**Os09g0267600, Os09g0267600 protein, Oryza sativa [A0A0P0XJ91]**

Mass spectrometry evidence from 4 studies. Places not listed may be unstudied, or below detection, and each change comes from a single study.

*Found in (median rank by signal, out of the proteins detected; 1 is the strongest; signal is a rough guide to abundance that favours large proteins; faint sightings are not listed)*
seedling [#1700 of 4200 (1 study)]
leaf [#2800 of 6800 (2 studies, 2100 to 3500)]

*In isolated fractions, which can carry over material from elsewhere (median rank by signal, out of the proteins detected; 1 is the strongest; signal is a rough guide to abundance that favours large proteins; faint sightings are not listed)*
shoot, extracellular vesicles [#1100 of 3900 (1 study)]